# GOLGB1 (Golgin B1) in Chlorocebus sabaeus [A0A0D9R4M0]

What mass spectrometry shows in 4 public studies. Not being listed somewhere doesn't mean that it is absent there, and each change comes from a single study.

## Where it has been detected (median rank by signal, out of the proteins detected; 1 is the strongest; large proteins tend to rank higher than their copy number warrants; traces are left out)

  Vero E6 cells: no. 330 of 5100 (2 studies, 240 to 410)
  Vero E6 cells (Chlorocebus sabaeus with Severe acute respiratory syndrome coronavirus 2): no. 380 of 4400 (3 studies, 260 to 1400)
  COS-7 cells: no. 750 of 7900 (1 study)